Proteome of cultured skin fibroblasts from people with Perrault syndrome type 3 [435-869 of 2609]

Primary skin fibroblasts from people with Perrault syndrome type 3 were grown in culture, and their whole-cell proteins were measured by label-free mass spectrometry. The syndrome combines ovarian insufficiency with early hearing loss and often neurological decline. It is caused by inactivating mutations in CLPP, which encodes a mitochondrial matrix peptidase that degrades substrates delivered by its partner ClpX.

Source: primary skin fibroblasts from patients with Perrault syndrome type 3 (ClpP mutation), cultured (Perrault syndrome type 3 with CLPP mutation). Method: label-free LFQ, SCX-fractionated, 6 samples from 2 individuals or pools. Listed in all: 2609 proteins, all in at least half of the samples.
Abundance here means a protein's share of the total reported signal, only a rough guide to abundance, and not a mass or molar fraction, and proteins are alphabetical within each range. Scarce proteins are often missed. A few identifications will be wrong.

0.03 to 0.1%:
  ABHD14B – Putative protein-lysine deacylase ABHD14B [Q96IU4]
  AIMP1 – Aminoacyl tRNA synthase complex-interacting multifunctional protein 1 [Q12904]
  AK1 – Adenylate kinase isoenzyme 1 [P00568]
  ALDH1A3 – Retinaldehyde dehydrogenase 3 [P47895]
  ANXA7 – Annexin A7 [P20073]
  AP2B1 – AP-2 complex subunit beta [P63010]
  AP3B1 – AP-3 complex subunit beta-1 [O00203]
  ARHGAP1 – Rho GTPase-activating protein 1 [Q07960]
  ARPC4 – Actin-related protein 2/3 complex subunit 4 [P59998]
  ASNS – Asparagine synthetase [glutamine-hydrolyzing] [P08243]
  ATL3 – Atlastin-3 [Q6DD88]
  ATP5F1C – ATP synthase F(1) complex subunit gamma, mitochondrial [P36542]
  CAMK2D – Calcium/calmodulin-dependent protein kinase type II subunit delta [Q13557]
  CAPRIN1 – Caprin-1 [Q14444]
  CAPZA2 – F-actin-capping protein subunit alpha-2 [P47755]
  CAPZB – F-actin-capping protein subunit beta [P47756]
  CAST – Calpastatin [P20810]
  CBR1 – Carbonyl reductase [NADPH] 1 [P16152]
  CCDC9B – Coiled-coil domain-containing protein 9B [Q6ZUT6]
  CFL2 – Cofilin-2 [Q9Y281]
  CNP – 2',3'-cyclic-nucleotide 3'-phosphodiesterase [P09543]
  COL5A1 – Collagen alpha-1(V) chain [P20908]
  COPG1 – Coatomer subunit gamma-1 [Q9Y678]
  CPNE3 – Copine-3 [O75131]
  CS – Citrate synthase, mitochondrial [O75390]
  CSE1L – Exportin-2 [P55060]
  CTSB – Cathepsin B [P07858]
  DAB2 – Disabled homolog 2 [P98082]
  DDX1 – ATP-dependent RNA helicase DDX1 [Q92499]
  DPP7 – Dipeptidyl peptidase 2 [Q9UHL4]
  ECH1 – Delta(3,5)-Delta(2,4)-dienoyl-CoA isomerase, mitochondrial [Q13011]
  EIF4G1 – Eukaryotic translation initiation factor 4 gamma 1 [Q04637]
  EPHX1 – Epoxide hydrolase 1 [P07099]
  FAM120A – Constitutive coactivator of PPAR-gamma-like protein 1 [Q9NZB2]
  GART – Trifunctional purine biosynthetic protein adenosine-3 [P22102]
  GFPT1 – Glutamine--fructose-6-phosphate aminotransferase [isomerizing] 1 [Q06210]
  GSS – Glutathione synthetase [P48637]
  GYS1 – Glycogen [starch] synthase, muscle [P13807]
  H1-5 – Histone H1.5 [P16401]
  HACD3 – Very-long-chain (3R)-3-hydroxyacyl-CoA dehydratase 3 [Q9P035]
  HEBP2 – Heme-binding protein 2 [Q9Y5Z4]
  HERC4 – Probable E3 ubiquitin-protein ligase HERC4 [Q5GLZ8]
  HK1 – Hexokinase-1 [P19367]
  HNRNPA0 – Heterogeneous nuclear ribonucleoprotein A0 [Q13151]
  HSDL2 – Hydroxysteroid dehydrogenase-like protein 2 [Q6YN16]
  HSPE1 – 10 kDa heat shock protein, mitochondrial [P61604]
  IGF2BP2 – Insulin-like growth factor 2 mRNA-binding protein 2 [Q9Y6M1]
  IGF2BP3 – Insulin-like growth factor 2 mRNA-binding protein 3 [O00425]
  ILF2 – Interleukin enhancer-binding factor 2 [Q12905]
  ITGAV – Integrin alpha-V [P06756]
  LONP1 – Lon protease homolog, mitochondrial [P36776]
  LRPPRC – Leucine-rich PPR motif-containing protein, mitochondrial [P42704]
  LRRC47 – Leucine-rich repeat-containing protein 47 [Q8N1G4]
  LTA4H – Leukotriene A-4 hydrolase [P09960]
  LUC7L2 – Putative RNA-binding protein Luc7-like 2 [Q9Y383]
  MACF1 – Microtubule-actin cross-linking factor 1, isoforms 1/2/3/4/5 [Q9UPN3]
  MAGED2 – Melanoma-associated antigen D2 [Q9UNF1]
  MAP2K2 – Dual specificity mitogen-activated protein kinase kinase 2 [P36507]
  MAVS – Mitochondrial antiviral-signaling protein [Q7Z434]
  MT-CO2 – Cytochrome c oxidase subunit 2 [P00403]
  NAP1L4 – Nucleosome assembly protein 1-like 4 [Q99733]
  NARS1 – Asparagine--tRNA ligase, cytoplasmic [O43776]
  NDRG1 – Protein NDRG1 [Q92597]
  NSFL1C – NSFL1 cofactor p47 [Q9UNZ2]
  OAT – Ornithine aminotransferase, mitochondrial [P04181]
  P3H1 – Prolyl 3-hydroxylase 1 [Q32P28]
  PALLD – Palladin [Q8WX93]
  PARVA – Alpha-parvin [Q9NVD7]
  PEBP1 – Phosphatidylethanolamine-binding protein 1 [P30086]
  PEPD – Xaa-Pro dipeptidase [P12955]
  PFKL – ATP-dependent 6-phosphofructokinase, liver type [P17858]
  PGM1 – Phosphoglucomutase-1 [P36871]
  PGRMC1 – Membrane-associated progesterone receptor component 1 [O00264]
  PHB1 – Prohibitin 1 [P35232]
  PICALM – Phosphatidylinositol-binding clathrin assembly protein [Q13492]
  PRCP – Lysosomal Pro-X carboxypeptidase [P42785]
  PRDX6 – Peroxiredoxin-6 [P30041]
  PRKAA1 – 5'-AMP-activated protein kinase catalytic subunit alpha-1 [Q13131]
  PRMT1 – Protein arginine N-methyltransferase 1 [Q99873]
  PTGIS – Prostacyclin synthase [Q16647]
  QDPR – Dihydropteridine reductase [P09417]
  RAB10 – Ras-related protein Rab-10 [P61026]
  RPL7A – Large ribosomal subunit protein eL8 [P62424]
  RPL9 – Large ribosomal subunit protein uL6 [P32969]
  RPS13 – Small ribosomal subunit protein uS15 [P62277]
  RPS2 – Small ribosomal subunit protein uS5 [P15880]
  RPS3A – Small ribosomal subunit protein eS1 [P61247]
  RUVBL2 – RuvB-like 2 [Q9Y230]
  SCP2 – Sterol carrier protein 2 [P22307]
  SEC22B – Vesicle-trafficking protein SEC22b [O75396]
  SEL1L – Protein sel-1 homolog 1 [Q9UBV2]
  SEPTIN2 – Septin-2 [Q15019]
  SERPINB1 – Leukocyte elastase inhibitor [P30740]
  SFXN3 – Sideroflexin-3 [Q9BWM7]
  SGCD – Delta-sarcoglycan [Q92629]
  SLC1A5 – Neutral amino acid transporter B(0) [Q15758]
  SLIT3 – Slit homolog 3 protein [O75094]
  SNX9 – Sorting nexin-9 [Q9Y5X1]
  SRI – Sorcin [P30626]
  SRP72 – Signal recognition particle subunit SRP72 [O76094]
  SRPRB – Signal recognition particle receptor subunit beta [Q9Y5M8]
  SSR4 – Translocon-associated protein subunit delta [P51571]
  ST13/ST13P4/ST13P5 – Hsc70-interacting protein [P50502]
  STIP1 – Stress-induced-phosphoprotein 1 [P31948]
  STOML2 – Stomatin-like protein 2, mitochondrial [Q9UJZ1]
  TARS1 – Threonine--tRNA ligase 1, cytoplasmic [P26639]
  TMED9 – Transmembrane emp24 domain-containing protein 9 [Q9BVK6]
  TMEM119 – Transmembrane protein 119 [Q4V9L6]
  UBAP2L – Ubiquitin-associated protein 2-like [Q14157]
  UPF1 – Regulator of nonsense transcripts 1 [Q92900]
  UQCRC2 – Cytochrome b-c1 complex subunit 2, mitochondrial [P22695]
  VASN – Vasorin [Q6EMK4]
  VDAC3 – Non-selective voltage-gated ion channel VDAC3 [Q9Y277]
  YWHAG – 14-3-3 protein gamma [P61981]

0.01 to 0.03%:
  ABCC4 – ATP-binding cassette sub-family C member 4 [O15439]
  ABCF1 – ATP-binding cassette sub-family F member 1 [Q8NE71]
  ACAD11 – Acyl-CoA dehydrogenase family member 11 [Q709F0]
  ACO1 – Cytoplasmic aconitate hydratase [P21399]
  ACO2 – Aconitate hydratase, mitochondrial [Q99798]
  ACSL3 – Fatty acid CoA ligase Acsl3 [O95573]
  ACTR2 – Actin-related protein 2 [P61160]
  ADD1 – Alpha-adducin [P35611]
  ADD3 – Gamma-adducin [Q9UEY8]
  ADK – Adenosine kinase [P55263]
  AHSA1 – Activator of 90 kDa heat shock protein ATPase homolog 1 [O95433]
  AIDA – Axin interactor, dorsalization-associated protein [Q96BJ3]
  AIFM1 – Apoptosis-inducing factor 1, mitochondrial [O95831]
  ALCAM – CD166 antigen [Q13740]
  ALDH1B1 – Aldehyde dehydrogenase X, mitochondrial [P30837]
  ALDH1L2 – Mitochondrial 10-formyltetrahydrofolate dehydrogenase [Q3SY69]
  ALDH3A2 – Aldehyde dehydrogenase family 3 member A2 [P51648]
  AP1B1 – AP-1 complex subunit beta-1 [Q10567]
  AP1G1 – AP-1 complex subunit gamma-1 [O43747]
  AP3M1 – AP-3 complex subunit mu-1 [Q9Y2T2]
  APEH – Acylamino-acid-releasing enzyme [P13798]
  APPL2 – DCC-interacting protein 13-beta [Q8NEU8]
  ARHGAP35 – Rho GTPase-activating protein 35 [Q9NRY4]
  ARHGEF18 – Rho guanine nucleotide exchange factor 18 [Q6ZSZ5]
  ARHGEF2 – Rho guanine nucleotide exchange factor 2 [Q92974]
  ARL1 – ADP-ribosylation factor-like protein 1 [P40616]
  ARL3 – ADP-ribosylation factor-like protein 3 [P36405]
  ARMCX1 – Armadillo repeat-containing X-linked protein 1 [Q9P291]
  ARMCX3 – Armadillo repeat-containing X-linked protein 3 [Q9UH62]
  ARPC1A – Actin-related protein 2/3 complex subunit 1A [Q92747]
  ATP2A1 – Sarcoplasmic/endoplasmic reticulum calcium ATPase 1 [O14983]
  ATP6V1B2 – V-type proton ATPase subunit B, brain isoform [P21281]
  BAG6 – Large proline-rich protein BAG6 [P46379]
  BLVRA – Biliverdin reductase A [P53004]
  BLVRB – Flavin reductase (NADPH) [P30043]
  C11orf68 – UPF0696 protein C11orf68 [Q9H3H3]
  C1orf198 – Uncharacterized protein C1orf198 [Q9H425]
  CAD – Multifunctional protein CAD [P27708]
  CD151 – CD151 antigen [P48509]
  CD276 – CD276 antigen [Q5ZPR3]
  CDH2 – Cadherin-2 [P19022]
  CDS2 – Phosphatidate cytidylyltransferase 2 [O95674]
  CEP170 – Centrosomal protein of 170 kDa [Q5SW79]
  CIRBP – Cold-inducible RNA-binding protein [Q14011]
  CLPX – ATP-dependent clpX-like chaperone, mitochondrial [O76031]
  COLGALT1 – Procollagen galactosyltransferase 1 [Q8NBJ5]
  COPS6 – COP9 signalosome complex subunit 6 [Q7L5N1]
  COPZ2 – Coatomer subunit zeta-2 [Q9P299]
  CORO1C – Coronin-1C [Q9ULV4]
  CPQ – Carboxypeptidase Q [Q9Y646]
  CPSF6 – Cleavage and polyadenylation specificity factor subunit 6 [Q16630]
  CRABP2 – Cellular retinoic acid-binding protein 2 [P29373]
  CRYAB – Alpha-crystallin B chain [P02511]
  CRYZ – Quinone oxidoreductase [Q08257]
  CSDE1 – Cold shock domain-containing protein E1 [O75534]
  CSPG4 – Chondroitin sulfate proteoglycan 4 [Q6UVK1]
  CSTB – Cystatin-B [P04080]
  CTNNA1 – Catenin alpha-1 [P35221]
  CTNNB1 – Catenin beta-1 [P35222]
  CTNND1 – Catenin delta-1 [O60716]
  CUTA – Protein CutA [O60888]
  CYB5A – Cytochrome b5 [P00167]
  CYB5R1 – NADH-cytochrome b5 reductase 1 [Q9UHQ9]
  DAD1 – Dolichyl-diphosphooligosaccharide--protein glycosyltransferase subunit DAD1 [P61803]
  DBNL – Drebrin-like protein [Q9UJU6]
  DCTN1 – Dynactin subunit 1 [Q14203]
  DDX17 – Probable ATP-dependent RNA helicase DDX17 [Q92841]
  DDX5 – Probable ATP-dependent RNA helicase DDX5 [P17844]
  DECR1 – 2,4-dienoyl-CoA reductase [(3E)-enoyl-CoA-producing], mitochondrial [Q16698]
  DHX15 – ATP-dependent RNA helicase DHX15 [O43143]
  DLAT – Dihydrolipoyllysine-residue acetyltransferase component of pyruvate dehydrogenase complex, mitochondrial [P10515]
  DNAJA1 – DnaJ homolog subfamily A member 1 [P31689]
  DNAJC13 – DnaJ homolog subfamily C member 13 [O75165]
  DNM2 – Dynamin-2 [P50570]
  DNPEP – Aspartyl aminopeptidase [Q9ULA0]
  DPP3 – Dipeptidyl peptidase 3 [Q9NY33]
  ECHS1 – Enoyl-CoA hydratase, mitochondrial [P30084]
  EIF2A – Eukaryotic translation initiation factor 2A [Q9BY44]
  EIF2B5 – Translation initiation factor eIF2B subunit epsilon [Q13144]
  EIF3F – Eukaryotic translation initiation factor 3 subunit F [O00303]
  EIF3G – Eukaryotic translation initiation factor 3 subunit G [O75821]
  EIF3I – Eukaryotic translation initiation factor 3 subunit I [Q13347]
  EIF3J – Eukaryotic translation initiation factor 3 subunit J [O75822]
  EIF3L – Eukaryotic translation initiation factor 3 subunit L [Q9Y262]
  EIF5 – Eukaryotic translation initiation factor 5 [P55010]
  ELOB – Elongin-B [Q15370]
  ENAH – Protein enabled homolog [Q8N8S7]
  ENG – Endoglin [P17813]
  EPB41L3 – Band 4.1-like protein 3 [Q9Y2J2]
  ERAP1 – Endoplasmic reticulum aminopeptidase 1 [Q9NZ08]
  ERGIC1 – Endoplasmic reticulum-Golgi intermediate compartment protein 1 [Q969X5]
  ERP44 – Endoplasmic reticulum resident protein 44 [Q9BS26]
  ETF1 – Eukaryotic peptide chain release factor subunit 1 [P62495]
  FAH – Fumarylacetoacetase [P16930]
  FAP – Prolyl endopeptidase FAP [Q12884]
  FARSA – Phenylalanine--tRNA ligase alpha subunit [Q9Y285]
  FARSB – Phenylalanine--tRNA ligase beta subunit [Q9NSD9]
  FKBP3 – Peptidyl-prolyl cis-trans isomerase FKBP3 [Q00688]
  FKBP4 – Peptidyl-prolyl cis-trans isomerase FKBP4 [Q02790]
  FNDC3B – Fibronectin type III domain-containing protein 3B [Q53EP0]
  FUBP1 – Far upstream element-binding protein 1 [Q96AE4]
  FXR1 – RNA-binding protein FXR1 [P51114]
  GATD3 – Glutamine amidotransferase-like class 1 domain-containing protein 3, mitochondrial [P0DPI2]
  GCLM – Glutamate--cysteine ligase regulatory subunit [P48507]
  GCN1 – Stalled ribosome sensor GCN1 [Q92616]
  GFUS – GDP-L-fucose synthase [Q13630]
  GLOD4 – Glyoxalase domain-containing protein 4 [Q9HC38]
  GLRX3 – Glutaredoxin-3 [O76003]
  GMPPB – Mannose-1-phosphate guanylyltransferase catalytic subunit beta [Q9Y5P6]
  GNS – N-acetylglucosamine-6-sulfatase [P15586]
  GRIPAP1 – GRIP1-associated protein 1 [Q4V328]
  GSDMD – Gasdermin-D [P57764]
  GSDME – Gasdermin-E [O60443]
  GSR – Glutathione reductase, mitochondrial [P00390]
  GSTP1 – Glutathione S-transferase P [P09211]
  HARS1 – Histidine--tRNA ligase, cytoplasmic [P12081]
  HDGF – Hepatoma-derived growth factor [P51858]
  HDGFL2 – Hepatoma-derived growth factor-related protein 2 [Q7Z4V5]
  HEBP1 – Heme-binding protein 1 [Q9NRV9]
  HEXA – Beta-hexosaminidase subunit alpha [P06865]
  HGS – Hepatocyte growth factor-regulated tyrosine kinase substrate [O14964]
  HIBADH – 3-hydroxyisobutyrate dehydrogenase, mitochondrial [P31937]
  HMGA1 – High mobility group protein HMG-I/HMG-Y [P17096]
  HMGB2 – High mobility group protein B2 [P26583]
  HNRNPM – Heterogeneous nuclear ribonucleoprotein M [P52272]
  HNRNPUL1 – Heterogeneous nuclear ribonucleoprotein U-like protein 1 [Q9BUJ2]
  HSD17B12 – Very-long-chain 3-oxoacyl-CoA reductase [Q53GQ0]
  HSPB6 – Heat shock protein beta-6 [O14558]
  HSPH1 – Heat shock protein 105 kDa [Q92598]
  HUWE1 – E3 ubiquitin-protein ligase HUWE1 [Q7Z6Z7]
  IARS1 – Isoleucine--tRNA ligase, cytoplasmic [P41252]
  IARS2 – Isoleucine--tRNA ligase, mitochondrial [Q9NSE4]
  IDH1 – Isocitrate dehydrogenase [NADP] cytoplasmic [O75874]
  IFI16 – Gamma-interferon-inducible protein 16 [Q16666]
  IFITM3/IFITM1/IFITM2 – Interferon-induced transmembrane protein 3 [Q01628]
  IGF2R – Cation-independent mannose-6-phosphate receptor [P11717]
  IMPA1 – Inositol monophosphatase 1 [P29218]
  IMPDH2 – Inosine-5'-monophosphate dehydrogenase 2 [P12268]
  INF2 – Inverted formin-2 [Q27J81]
  IPO7 – Importin-7 [O95373]
  ITGA5 – Integrin alpha-5 [P08648]
  KANK2 – KN motif and ankyrin repeat domain-containing protein 2 [Q63ZY3]
  KPNA2 – Importin subunit alpha-1 [P52292]
  LAP3 – Cytosol aminopeptidase [P28838]
  LARS1 – Leucine--tRNA ligase, cytoplasmic [Q9P2J5]
  LIMA1 – LIM domain and actin-binding protein 1 [Q9UHB6]
  LMO7 – LIM domain only protein 7 [Q8WWI1]
  LMOD1 – Leiomodin-1 [P29536]
  LNPK – Endoplasmic reticulum junction formation protein lunapark [Q9C0E8]
  LRRFIP1 – Leucine-rich repeat flightless-interacting protein 1 [Q32MZ4]
  M6PR – Cation-dependent mannose-6-phosphate receptor [P20645]
  MAN2A1 – Alpha-mannosidase 2 [Q16706]
  MAP2K1 – Dual specificity mitogen-activated protein kinase kinase 1 [Q02750]
  MAPK1 – Mitogen-activated protein kinase 1 [P28482]
  MAPK3 – Mitogen-activated protein kinase 3 [P27361]
  MARCKSL1 – MARCKS-related protein [P49006]
  MARS1 – Methionine--tRNA ligase, cytoplasmic [P56192]
  METAP2 – Methionine aminopeptidase 2 [P50579]
  MOGS – Mannosyl-oligosaccharide glucosidase [Q13724]
  MPZL1 – Myelin protein zero-like protein 1 [O95297]
  MTHFD1L – Monofunctional C1-tetrahydrofolate synthase, mitochondrial [Q6UB35]
  MXRA7 – Matrix-remodeling-associated protein 7 [P84157]
  NAA10 – N-alpha-acetyltransferase 10 [P41227]
  NAE1 – NEDD8-activating enzyme E1 regulatory subunit [Q13564]
  NCEH1 – Neutral cholesterol ester hydrolase 1 [Q6PIU2]
  NCLN – BOS complex subunit NCLN [Q969V3]
  NCSTN – Nicastrin [Q92542]
  NDRG3 – Protein NDRG3 [Q9UGV2]
  NDUFS1 – NADH-ubiquinone oxidoreductase 75 kDa subunit, mitochondrial [P28331]
  NME1 – Nucleoside diphosphate kinase A [P15531]
  NMT1 – Glycylpeptide N-tetradecanoyltransferase 1 [P30419]
  NNT – NAD(P) transhydrogenase, mitochondrial [Q13423]
  NPC1 – NPC intracellular cholesterol transporter 1 [O15118]
  NPTN – Neuroplastin [Q9Y639]
  NSF – Vesicle-fusing ATPase [P46459]
  NXN – Nucleoredoxin [Q6DKJ4]
  OGDH – 2-oxoglutarate dehydrogenase complex component E1 [Q02218]
  OLA1 – Obg-like ATPase 1 [Q9NTK5]
  OTUB1 – Ubiquitin thioesterase OTUB1 [Q96FW1]
  PABPC4 – Polyadenylate-binding protein 4 [Q13310]
  PAFAH1B1 – Platelet-activating factor acetylhydrolase IB subunit beta [P43034]
  PAICS – Bifunctional phosphoribosylaminoimidazole carboxylase/phosphoribosylaminoimidazole succinocarboxamide synthetase [P22234]
  PALM2AKAP2 – PALM2-AKAP2 fusion protein [Q9Y2D5]
  PARK7 – Parkinson disease protein 7 [Q99497]
  PCMT1 – Protein-L-isoaspartate(D-aspartate) O-methyltransferase [P22061]
  PCNA – Proliferating cell nuclear antigen [P12004]
  PCOLCE – Procollagen C-endopeptidase enhancer 1 [Q15113]
  PDCD10 – Programmed cell death protein 10 [Q9BUL8]
  PDCD6 – Programmed cell death protein 6 [O75340]
  PDIA5 – Protein disulfide-isomerase A5 [Q14554]
  PDLIM7 – PDZ and LIM domain protein 7 [Q9NR12]
  PDXK – Pyridoxal kinase [O00764]
  PFKM – ATP-dependent 6-phosphofructokinase, muscle type [P08237]
  PFN2 – Profilin-2 [P35080]
  PGLS – 6-phosphogluconolactonase [O95336]
  PLCD1 – 1-phosphatidylinositol 4,5-bisphosphate phosphodiesterase delta-1 [P51178]
  PLIN2 – Perilipin-2 [Q99541]
  PLOD1 – Procollagen-lysine,2-oxoglutarate 5-dioxygenase 1 [Q02809]
  PLPP3 – Phospholipid phosphatase 3 [O14495]
  PODXL – Podocalyxin [O00592]
  POLR2B – DNA-directed RNA polymerase II subunit RPB2 [P30876]
  POR – NADPH--cytochrome P450 reductase [P16435]
  PPIC – Peptidyl-prolyl cis-trans isomerase C [P45877]
  PPP1R12A – Protein phosphatase 1 regulatory subunit 12A [O14974]
  PPP1R7 – Protein phosphatase 1 regulatory subunit 7 [Q15435]
  PPP2R2A – Serine/threonine-protein phosphatase 2A 55 kDa regulatory subunit B alpha isoform [P63151]
  PPP3R1 – Calcineurin subunit B type 1 [P63098]
  PRKAR2A – cAMP-dependent protein kinase type II-alpha regulatory subunit [P13861]
  PRKDC – DNA-dependent protein kinase catalytic subunit [P78527]
  PSMA1 – Proteasome subunit alpha type-1 [P25786]
  PSMA4 – Proteasome subunit alpha type-4 [P25789]
  PSMA5 – Proteasome subunit alpha type-5 [P28066]
  PSMB1 – Proteasome subunit beta type-1 [P20618]
  PSMC3 – 26S proteasome regulatory subunit 6A [P17980]
  PSMD1 – 26S proteasome non-ATPase regulatory subunit 1 [Q99460]
  PSMD13 – 26S proteasome non-ATPase regulatory subunit 13 [Q9UNM6]
  PSMD14 – 26S proteasome non-ATPase regulatory subunit 14 [O00487]
  PSMD3 – 26S proteasome non-ATPase regulatory subunit 3 [O43242]
  PSMD8 – 26S proteasome non-ATPase regulatory subunit 8 [P48556]
  PSPH – Phosphoserine phosphatase [P78330]
  PTK7 – Inactive tyrosine-protein kinase 7 [Q13308]
  PTPN12 – Tyrosine-protein phosphatase non-receptor type 12 [Q05209]
  PTX3 – Pentraxin-related protein PTX3 [P26022]
  RAB14 – Ras-related protein Rab-14 [P61106]
  RAB23 – Ras-related protein Rab-23 [Q9ULC3]
  RAB32 – Ras-related protein Rab-32 [Q13637]
  RAB3D – Ras-related protein Rab-3D [O95716]
  RAB5C – Ras-related protein Rab-5C [P51148]
  RAB7A – Ras-related protein Rab-7a [P51149]
  RAD23A – UV excision repair protein RAD23 homolog A [P54725]
  RAP1GDS1 – Rap1 GTPase-GDP dissociation stimulator 1 [P52306]
  RARS1 – Arginine--tRNA ligase, cytoplasmic [P54136]
  RBM39 – RNA-binding protein 39 [Q14498]
  RECQL – ATP-dependent DNA helicase Q1 [P46063]
  RELA – Transcription factor p65 [Q04206]
  RFTN1 – Raftlin [Q14699]
  RPL13A/RPL13AP3 – Large ribosomal subunit protein uL13 [P40429]
  RPL23A – Large ribosomal subunit protein uL23 [P62750]
  RPS10 – Small ribosomal subunit protein eS10 [P46783]
  RPS27L – Ribosomal protein eS27-like [Q71UM5]
  RRAS – Ras-related protein R-Ras [P10301]
  RSU1 – Ras suppressor protein 1 [Q15404]
  RTCB – RNA-splicing ligase RtcB homolog [Q9Y3I0]
  RUVBL1 – RuvB-like 1 [Q9Y265]
  S100A11 – Protein S100-A11 [P31949]
  SACM1L – Phosphatidylinositol-3-phosphatase SAC1 [Q9NTJ5]
  SBDS – Ribosome maturation protein SBDS [Q9Y3A5]
  SCCPDH – Saccharopine dehydrogenase-like oxidoreductase [Q8NBX0]
  SDCBP – Syntenin-1 [O00560]
  SDF4 – 45 kDa calcium-binding protein [Q9BRK5]
  SEC13 – Protein SEC13 homolog [P55735]
  SEC24A – Protein transport protein Sec24A [O95486]
  SEC24C – Protein transport protein Sec24C [P53992]
  SEC24D – Protein transport protein Sec24D [O94855]
  SEC61A1/SEC61A2 – Protein transport protein Sec61 subunit alpha isoform 1 [P61619]
  SEC62 – Translocation protein SEC62 [Q99442]
  SEC63 – Translocation protein SEC63 homolog [Q9UGP8]
  SEPTIN7 – Septin-7 [Q16181]
  SEPTIN8 – Septin-8 [Q92599]
  SERPINB2 – Plasminogen activator inhibitor 2 [P05120]
  SH3BGRL3 – SH3 domain-binding glutamic acid-rich-like protein 3 [Q9H299]
  SH3GL1 – Endophilin-A2 [Q99961]
  SLC25A1 – Tricarboxylate transport protein, mitochondrial [P53007]
  SLC25A11 – Mitochondrial 2-oxoglutarate/malate carrier protein [Q02978]
  SLC25A24 – Mitochondrial adenyl nucleotide antiporter SLC25A24 [Q6NUK1]
  SLC25A5 – ADP/ATP translocase 2 [P05141]
  SLK – STE20-like serine/threonine-protein kinase [Q9H2G2]
  SNX18 – Sorting nexin-18 [Q96RF0]
  SNX3 – Sorting nexin-3 [O60493]
  SOD1 – Superoxide dismutase [Cu-Zn] [P00441]
  SPAG9 – C-Jun-amino-terminal kinase-interacting protein 4 [O60271]
  SPARC – SPARC [P09486]
  SPCS2 – Signal peptidase complex subunit 2 [Q15005]
  SRC – Proto-oncogene tyrosine-protein kinase Src [P12931]
  SRP54 – Signal recognition particle subunit SRP54 [P61011]
  SRPRA – Signal recognition particle receptor subunit alpha [P08240]
  SRSF1 – Serine/arginine-rich splicing factor 1 [Q07955]
  STAT2 – Signal transducer and activator of transcription 2 [P52630]
  STAT3 – Signal transducer and activator of transcription 3 [P40763]
  STMN1 – Stathmin [P16949]
  STRN3 – Striatin-3 [Q13033]
  SUCLA2 – Succinate--CoA ligase [ADP-forming] subunit beta, mitochondrial [Q9P2R7]
  SYNPO2 – Synaptopodin-2 [Q9UMS6]
  TAX1BP3 – Tax1-binding protein 3 [O14907]
  TBL2 – Transducin beta-like protein 2 [Q9Y4P3]
  TFRC – Transferrin receptor protein 1 [P02786]
  TLN2 – Talin-2 [Q9Y4G6]
  TMOD3 – Tropomodulin-3 [Q9NYL9]
  TNPO1 – Transportin-1 [Q92973]
  TNS1 – Tensin-1 [Q9HBL0]
  TOM1 – Target of Myb1 membrane trafficking protein [O60784]
  TOM1L2 – TOM1-like protein 2 [Q6ZVM7]
  TOR1AIP1 – Torsin-1A-interacting protein 1 [Q5JTV8]
  TPP2 – Tripeptidyl-peptidase 2 [P29144]
  TRIM25 – E3 ubiquitin/ISG15 ligase TRIM25 [Q14258]
  TUFM – Elongation factor Tu, mitochondrial [P49411]
  TWF2 – Twinfilin-2 [Q6IBS0]
  TXNDC17 – Thioredoxin domain-containing protein 17 [Q9BRA2]
  TXNL1 – Thioredoxin-like protein 1 [O43396]
  U2AF2 – Splicing factor U2AF 65 kDa subunit [P26368]
  UAP1 – UDP-N-acetylhexosamine pyrophosphorylase [Q16222]
  UBA2 – SUMO-activating enzyme subunit 2 [Q9UBT2]
  UBA6 – Ubiquitin-like modifier-activating enzyme 6 [A0AVT1]
  UBE2K – Ubiquitin-conjugating enzyme E2 K [P61086]
  UBR4 – E3 ubiquitin-protein ligase UBR4 [Q5T4S7]
  UCHL1 – Ubiquitin carboxyl-terminal hydrolase isozyme L1 [P09936]
  UFM1 – Ubiquitin-fold modifier 1 [P61960]
  UTRN – Utrophin [P46939]
  VASP – Vasodilator-stimulated phosphoprotein [P50552]
  VPS4B – Vacuolar protein sorting-associated protein 4B [O75351]
  WARS1 – Tryptophan--tRNA ligase, cytoplasmic [P23381]
  WASF2 – Actin-binding protein WASF2 [Q9Y6W5]
  WDR44 – WD repeat-containing protein 44 [Q5JSH3]
  WNK1 – Serine/threonine-protein kinase WNK1 [Q9H4A3]
  XPNPEP1 – Xaa-Pro aminopeptidase 1 [Q9NQW7]
  XPO1 – Exportin-1 [O14980]
  XPOT – Exportin-T [O43592]
  YKT6 – Synaptobrevin homolog YKT6 [O15498]
  YWHAB – 14-3-3 protein beta/alpha [P31946]
  YWHAH – 14-3-3 protein eta [Q04917]
  ZC3H15 – Zinc finger CCCH domain-containing protein 15 [Q8WU90]